**BT_0925, ABC transporter, ATP-binding protein, Bacteroides thetaiotaomicron [Q8A992]**

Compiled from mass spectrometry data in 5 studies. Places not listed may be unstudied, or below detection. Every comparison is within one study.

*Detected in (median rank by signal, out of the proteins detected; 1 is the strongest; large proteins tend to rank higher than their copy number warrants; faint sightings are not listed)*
• cultured cells (Bacteroides thetaiotaomicron with Agathobacter rectalis) — #520 of 2000 (1 study)
• cultured cells — #580 of 2000 (3 studies, 550 to 650)

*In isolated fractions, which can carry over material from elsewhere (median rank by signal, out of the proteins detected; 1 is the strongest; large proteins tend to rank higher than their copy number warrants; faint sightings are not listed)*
• cultured cells, membranes — #230 of 3200 (1 study)

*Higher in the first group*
• Bacteroides thetaiotaomicron VPI-5482 cultures in minimal medium; egg-white protein vs glucose as sole carbon source: 5.6-fold (n=3)
• Bacteroides thetaiotaomicron VPI-5482 cultures in minimal medium; mucin vs glucose as sole carbon source: 8.8-fold (n=3)
• Bacteroides thetaiotaomicron VPI-5482 cultures in minimal medium; soy protein vs glucose as sole carbon source: 6.7-fold (n=3)
• Bacteroides thetaiotaomicron VPI-5482 cultures in minimal medium; yeast protein vs glucose as sole carbon source: 6.3-fold (n=3)
• whole cells of Bacteroides thetaiotaomicron VPI-5482; ppGpp0 in rokA deletion vs rokA deletion alone: 1.6-fold (n=5)